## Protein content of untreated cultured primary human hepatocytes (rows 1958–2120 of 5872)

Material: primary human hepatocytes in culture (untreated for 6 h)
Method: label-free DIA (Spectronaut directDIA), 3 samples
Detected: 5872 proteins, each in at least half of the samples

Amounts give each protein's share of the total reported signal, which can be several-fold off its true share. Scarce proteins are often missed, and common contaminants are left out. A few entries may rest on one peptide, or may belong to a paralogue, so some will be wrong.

{"symbol": "DDX46", "name": "Probable ATP-dependent RNA helicase DDX46", "amount (ppm)": 34}
{"symbol": "FLNA", "name": "Filamin-A", "amount (ppm)": 34}
{"symbol": "EHD4", "name": "EH domain-containing protein 4", "amount (ppm)": 34}
{"symbol": "CYP4A22", "name": "Cytochrome P450 4A22", "amount (ppm)": 34}
{"symbol": "ATAD1", "name": "Outer mitochondrial transmembrane helix translocase", "amount (ppm)": 34}
{"symbol": "SGPL1", "name": "Sphingosine-1-phosphate lyase 1", "amount (ppm)": 34}
{"symbol": "MFN2", "name": "Mitofusin-2", "amount (ppm)": 34}
{"symbol": "RAB43", "name": "Ras-related protein Rab-43", "amount (ppm)": 34}
{"symbol": "PPID", "name": "Peptidyl-prolyl cis-trans isomerase D", "amount (ppm)": 34}
{"symbol": "DNAJC7", "name": "DnaJ homolog subfamily C member 7", "amount (ppm)": 34}
{"symbol": "RAB27A", "name": "Ras-related protein Rab-27A", "amount (ppm)": 34}
{"symbol": "PHF5A", "name": "PHD finger-like domain-containing protein 5A", "amount (ppm)": 34}
{"symbol": "LGALS4", "name": "Galectin-4", "amount (ppm)": 34}
{"symbol": "ELMOD2", "name": "ELMO domain-containing protein 2", "amount (ppm)": 34}
{"symbol": "KYAT3", "name": "Kynurenine--oxoglutarate transaminase 3", "amount (ppm)": 34}
{"symbol": "PMVK", "name": "Phosphomevalonate kinase", "amount (ppm)": 34}
{"symbol": "MTX1", "name": "Metaxin-1", "amount (ppm)": 34}
{"symbol": "NUBP1", "name": "Cytosolic Fe-S cluster assembly factor NUBP1", "amount (ppm)": 34}
{"symbol": "EIF2AK2", "name": "Interferon-induced, double-stranded RNA-activated protein kinase", "amount (ppm)": 34}
{"symbol": "EMC1", "name": "ER membrane protein complex subunit 1", "amount (ppm)": 34}
{"symbol": "ACMSD", "name": "2-amino-3-carboxymuconate-6-semialdehyde decarboxylase", "amount (ppm)": 34}
{"symbol": "TMOD1", "name": "Tropomodulin-1", "amount (ppm)": 34}
{"symbol": "AKAP12", "name": "A-kinase anchor protein 12", "amount (ppm)": 34}
{"symbol": "CAPN2", "name": "Calpain-2 catalytic subunit", "amount (ppm)": 34}
{"symbol": "MIA3", "name": "Transport and Golgi organization protein 1 homolog", "amount (ppm)": 34}
{"symbol": "CYB5B", "name": "Cytochrome b5 type B", "amount (ppm)": 33}
{"symbol": "CDK5RAP3", "name": "CDK5 regulatory subunit-associated protein 3", "amount (ppm)": 33}
{"symbol": "USP9X", "name": "Ubiquitin carboxyl-terminal hydrolase 9X", "amount (ppm)": 33}
{"symbol": "GBP2", "name": "Guanylate-binding protein 2", "amount (ppm)": 33}
{"symbol": "NFIA", "name": "Nuclear factor 1 A-type", "amount (ppm)": 33}
{"symbol": "HUWE1", "name": "E3 ubiquitin-protein ligase HUWE1", "amount (ppm)": 33}
{"symbol": "RMND1", "name": "Required for meiotic nuclear division protein 1 homolog", "amount (ppm)": 33}
{"symbol": "DDI2", "name": "Protein DDI1 homolog 2", "amount (ppm)": 33}
{"symbol": "SKIC2", "name": "Superkiller complex protein 2", "amount (ppm)": 33}
{"symbol": "OXA1L", "name": "Mitochondrial inner membrane protein OXA1L", "amount (ppm)": 33}
{"symbol": "FN3KRP", "name": "Ketosamine-3-kinase", "amount (ppm)": 33}
{"symbol": "LARP4", "name": "La-related protein 4", "amount (ppm)": 33}
{"symbol": "MRI1", "name": "Methylthioribose-1-phosphate isomerase", "amount (ppm)": 33}
{"symbol": "ENPP1", "name": "Ectonucleotide pyrophosphatase/phosphodiesterase family member 1", "amount (ppm)": 33}
{"symbol": "PIN4", "name": "Peptidyl-prolyl cis-trans isomerase NIMA-interacting 4", "amount (ppm)": 33}
{"symbol": "AGPAT5", "name": "1-acyl-sn-glycerol-3-phosphate acyltransferase epsilon", "amount (ppm)": 33}
{"symbol": "POGLUT3", "name": "Protein O-glucosyltransferase 3", "amount (ppm)": 33}
{"symbol": "CALU", "name": "Calumenin", "amount (ppm)": 33}
{"symbol": "MRPL51", "name": "Large ribosomal subunit protein mL51", "amount (ppm)": 33}
{"symbol": "SDHC", "name": "Succinate dehydrogenase cytochrome b560 subunit, mitochondrial", "amount (ppm)": 33}
{"symbol": "SCO2", "name": "Protein SCO2 homolog, mitochondrial", "amount (ppm)": 33}
{"symbol": "SARS2", "name": "Serine--tRNA ligase, mitochondrial", "amount (ppm)": 33}
{"symbol": "RANBP2", "name": "E3 SUMO-protein ligase RanBP2", "amount (ppm)": 33}
{"symbol": "NSUN2", "name": "RNA cytosine C(5)-methyltransferase NSUN2", "amount (ppm)": 33}
{"symbol": "PDHX", "name": "Pyruvate dehydrogenase protein X component, mitochondrial", "amount (ppm)": 33}
{"symbol": "TK2", "name": "Thymidine kinase 2, mitochondrial", "amount (ppm)": 33}
{"symbol": "RPA3", "name": "Replication protein A 14 kDa subunit", "amount (ppm)": 33}
{"symbol": "PLPP3", "name": "Phospholipid phosphatase 3", "amount (ppm)": 32}
{"symbol": "FUNDC2", "name": "FUN14 domain-containing protein 2", "amount (ppm)": 32}
{"symbol": "FDX1", "name": "Adrenodoxin, mitochondrial", "amount (ppm)": 32}
{"symbol": "EMC7", "name": "Endoplasmic reticulum membrane protein complex subunit 7", "amount (ppm)": 32}
{"symbol": "GALK2", "name": "N-acetylgalactosamine kinase", "amount (ppm)": 32}
{"symbol": "SNX9", "name": "Sorting nexin-9", "amount (ppm)": 32}
{"symbol": "NUDT8", "name": "Mitochondrial coenzyme A diphosphatase NUDT8", "amount (ppm)": 32}
{"symbol": "PTPN11", "name": "Tyrosine-protein phosphatase non-receptor type 11", "amount (ppm)": 32}
{"symbol": "NUP205", "name": "Nuclear pore complex protein Nup205", "amount (ppm)": 32}
{"symbol": "NFKBIZ", "name": "NF-kappa-B inhibitor zeta", "amount (ppm)": 32}
{"symbol": "TBC1D17", "name": "TBC1 domain family member 17", "amount (ppm)": 32}
{"symbol": "PPIL1", "name": "Peptidyl-prolyl cis-trans isomerase-like 1", "amount (ppm)": 32}
{"symbol": "SDCBP", "name": "Syntenin-1", "amount (ppm)": 32}
{"symbol": "CREG1", "name": "Protein CREG1", "amount (ppm)": 32}
{"symbol": "SLC39A11", "name": "Zinc transporter ZIP11", "amount (ppm)": 32}
{"symbol": "PLOD3", "name": "Multifunctional procollagen lysine hydroxylase and glycosyltransferase LH3", "amount (ppm)": 32}
{"symbol": "FXR2", "name": "RNA-binding protein FXR2", "amount (ppm)": 32}
{"symbol": "HSP90AA4P", "name": "Putative heat shock protein HSP 90-alpha A4", "amount (ppm)": 32}
{"symbol": "PHACTR1", "name": "Phosphatase and actin regulator 1", "amount (ppm)": 32}
{"symbol": "ARPC5L", "name": "Actin-related protein 2/3 complex subunit 5-like protein", "amount (ppm)": 32}
{"symbol": "C8A", "name": "Complement component C8 alpha chain", "amount (ppm)": 32}
{"symbol": "ATP11C", "name": "Phospholipid-transporting ATPase IG", "amount (ppm)": 32}
{"symbol": "KHDRBS3", "name": "KH domain-containing, RNA-binding, signal transduction-associated protein 3", "amount (ppm)": 32}
{"symbol": "ROMO1", "name": "Reactive oxygen species modulator 1", "amount (ppm)": 32}
{"symbol": "PLOD2", "name": "Procollagen-lysine,2-oxoglutarate 5-dioxygenase 2", "amount (ppm)": 32}
{"symbol": "RPS4Y1", "name": "Small ribosomal subunit protein eS4, Y isoform 1", "amount (ppm)": 32}
{"symbol": "SKIC8", "name": "Superkiller complex protein 8", "amount (ppm)": 32}
{"symbol": "GNA13", "name": "Guanine nucleotide-binding protein subunit alpha-13", "amount (ppm)": 32}
{"symbol": "ARMT1", "name": "Damage-control phosphatase ARMT1", "amount (ppm)": 31}
{"symbol": "PALLD", "name": "Palladin", "amount (ppm)": 31}
{"symbol": "C4B", "name": "Complement C4-B", "amount (ppm)": 31}
{"symbol": "MYO1E", "name": "Unconventional myosin-Ie", "amount (ppm)": 31}
{"symbol": "SRXN1", "name": "Sulfiredoxin-1", "amount (ppm)": 31}
{"symbol": "HDHD5", "name": "Haloacid dehalogenase-like hydrolase domain-containing 5", "amount (ppm)": 31}
{"symbol": "HDAC1", "name": "Histone deacetylase 1", "amount (ppm)": 31}
{"symbol": "ELOB", "name": "Elongin-B", "amount (ppm)": 31}
{"symbol": "SLC22A9", "name": "Organic anion transporter 7", "amount (ppm)": 31}
{"symbol": "UBR4", "name": "E3 ubiquitin-protein ligase UBR4", "amount (ppm)": 31}
{"symbol": "ALCAM", "name": "CD166 antigen", "amount (ppm)": 31}
{"symbol": "ACYP2", "name": "Acylphosphatase-2", "amount (ppm)": 31}
{"symbol": "PKP2", "name": "Plakophilin-2", "amount (ppm)": 31}
{"symbol": "CYP2J2", "name": "Cytochrome P450 2J2", "amount (ppm)": 31}
{"symbol": "RAB13", "name": "Ras-related protein Rab-13", "amount (ppm)": 31}
{"symbol": "SRSF4", "name": "Serine/arginine-rich splicing factor 4", "amount (ppm)": 31}
{"symbol": "ZW10", "name": "Centromere/kinetochore protein zw10 homolog", "amount (ppm)": 31}
{"symbol": "KPNA4", "name": "Importin subunit alpha-3", "amount (ppm)": 31}
{"symbol": "SLCO2B1", "name": "Solute carrier organic anion transporter family member 2B1", "amount (ppm)": 31}
{"symbol": "CACYBP", "name": "Calcyclin-binding protein", "amount (ppm)": 31}
{"symbol": "RPL39/RPL39P5", "name": "Large ribosomal subunit protein eL39", "amount (ppm)": 31}
{"symbol": "ACOT12", "name": "Acetyl-coenzyme A thioesterase", "amount (ppm)": 31}
{"symbol": "TM9SF1", "name": "Transmembrane 9 superfamily member 1", "amount (ppm)": 31}
{"symbol": "NMRAL1", "name": "NmrA-like family domain-containing protein 1", "amount (ppm)": 31}
{"symbol": "PNN", "name": "Pinin", "amount (ppm)": 31}
{"symbol": "RPRD1B", "name": "Regulation of nuclear pre-mRNA domain-containing protein 1B", "amount (ppm)": 31}
{"symbol": "FCGRT", "name": "IgG receptor FcRn large subunit p51", "amount (ppm)": 31}
{"symbol": "SEC24B", "name": "Protein transport protein Sec24B", "amount (ppm)": 31}
{"symbol": "PCNA", "name": "Proliferating cell nuclear antigen", "amount (ppm)": 31}
{"symbol": "TMEM254", "name": "Transmembrane protein 254", "amount (ppm)": 31}
{"symbol": "EGFR", "name": "Epidermal growth factor receptor", "amount (ppm)": 31}
{"symbol": "GLS2", "name": "Glutaminase liver isoform, mitochondrial", "amount (ppm)": 31}
{"symbol": "MUSK", "name": "Muscle, skeletal receptor tyrosine-protein kinase", "amount (ppm)": 31}
{"symbol": "TIA1", "name": "Cytotoxic granule associated RNA binding protein TIA1", "amount (ppm)": 31}
{"symbol": "AP1G1", "name": "AP-1 complex subunit gamma-1", "amount (ppm)": 31}
{"symbol": "STXBP2", "name": "Syntaxin-binding protein 2", "amount (ppm)": 31}
{"symbol": "RSL1D1", "name": "Ribosomal L1 domain-containing protein 1", "amount (ppm)": 31}
{"symbol": "PCNP", "name": "PEST proteolytic signal-containing nuclear protein", "amount (ppm)": 31}
{"symbol": "RHOT1", "name": "Mitochondrial Rho GTPase 1", "amount (ppm)": 30}
{"symbol": "MAPK15", "name": "Mitogen-activated protein kinase 15", "amount (ppm)": 30}
{"symbol": "ITIH1", "name": "Inter-alpha-trypsin inhibitor heavy chain H1", "amount (ppm)": 30}
{"symbol": "PIR", "name": "Pirin", "amount (ppm)": 30}
{"symbol": "DKC1", "name": "H/ACA ribonucleoprotein complex subunit DKC1", "amount (ppm)": 30}
{"symbol": "NAT10", "name": "RNA cytidine acetyltransferase", "amount (ppm)": 30}
{"symbol": "GSDMD", "name": "Gasdermin-D", "amount (ppm)": 30}
{"symbol": "LDAH", "name": "Lipid droplet-associated hydrolase", "amount (ppm)": 30}
{"symbol": "VMP1", "name": "Vacuole membrane protein 1", "amount (ppm)": 30}
{"symbol": "MAP2K3", "name": "Dual specificity mitogen-activated protein kinase kinase 3", "amount (ppm)": 30}
{"symbol": "GOSR2", "name": "Golgi SNAP receptor complex member 2", "amount (ppm)": 30}
{"symbol": "CNBP", "name": "CCHC-type zinc finger nucleic acid binding protein", "amount (ppm)": 30}
{"symbol": "S100A10", "name": "Protein S100-A10", "amount (ppm)": 30}
{"symbol": "SERPIND1", "name": "Heparin cofactor 2", "amount (ppm)": 30}
{"symbol": "SRSF10", "name": "Serine/arginine-rich splicing factor 10", "amount (ppm)": 30}
{"symbol": "IDH3G", "name": "Isocitrate dehydrogenase [NAD] subunit gamma, mitochondrial", "amount (ppm)": 30}
{"symbol": "EMC2", "name": "ER membrane protein complex subunit 2", "amount (ppm)": 30}
{"symbol": "ENTPD8", "name": "Ectonucleoside triphosphate diphosphohydrolase 8", "amount (ppm)": 30}
{"symbol": "GSPT2", "name": "Eukaryotic peptide chain release factor GTP-binding subunit ERF3B", "amount (ppm)": 30}
{"symbol": "ACOT8", "name": "Acyl-coenzyme A thioesterase 8", "amount (ppm)": 30}
{"symbol": "ADPRS", "name": "ADP-ribosylhydrolase ARH3", "amount (ppm)": 30}
{"symbol": "IGHG1", "name": "Immunoglobulin heavy constant gamma 1", "amount (ppm)": 30}
{"symbol": "KIF5B", "name": "Kinesin-1 heavy chain", "amount (ppm)": 30}
{"symbol": "LMAN2L", "name": "VIP36-like protein", "amount (ppm)": 30}
{"symbol": "MTFP1", "name": "Mitochondrial fission process protein 1", "amount (ppm)": 30}
{"symbol": "FAM114A1", "name": "Protein NOXP20", "amount (ppm)": 30}
{"symbol": "PIK3AP1", "name": "Phosphoinositide 3-kinase adapter protein 1", "amount (ppm)": 30}
{"symbol": "DMD", "name": "Dystrophin", "amount (ppm)": 30}
{"symbol": "G3BP2", "name": "Ras GTPase-activating protein-binding protein 2", "amount (ppm)": 30}
{"symbol": "GRB2", "name": "Growth factor receptor-bound protein 2", "amount (ppm)": 30}
{"symbol": "RAB21", "name": "Ras-related protein Rab-21", "amount (ppm)": 30}
{"symbol": "SAE1", "name": "SUMO-activating enzyme subunit 1", "amount (ppm)": 30}
{"symbol": "SLC27A3", "name": "Long-chain fatty acid transport protein 3", "amount (ppm)": 30}
{"symbol": "PSME3", "name": "Proteasome activator complex subunit 3", "amount (ppm)": 30}
{"symbol": "PPP5C", "name": "Serine/threonine-protein phosphatase 5", "amount (ppm)": 30}
{"symbol": "SUGCT", "name": "Succinyl-CoA:glutarate CoA-transferase", "amount (ppm)": 30}
{"symbol": "LUC7L2", "name": "Putative RNA-binding protein Luc7-like 2", "amount (ppm)": 30}
{"symbol": "ZFR", "name": "Zinc finger RNA-binding protein", "amount (ppm)": 30}
{"symbol": "SSRP1", "name": "FACT complex subunit SSRP1", "amount (ppm)": 30}
{"symbol": "CA14", "name": "Carbonic anhydrase 14", "amount (ppm)": 29}
{"symbol": "SLC25A31", "name": "ADP/ATP translocase 4", "amount (ppm)": 29}
{"symbol": "AGMO", "name": "Alkylglycerol monooxygenase", "amount (ppm)": 29}
{"symbol": "DENR", "name": "Density-regulated protein", "amount (ppm)": 29}
{"symbol": "RHOB", "name": "Rho-related GTP-binding protein RhoB", "amount (ppm)": 29}
{"symbol": "DHRS3", "name": "Short-chain dehydrogenase/reductase 3", "amount (ppm)": 29}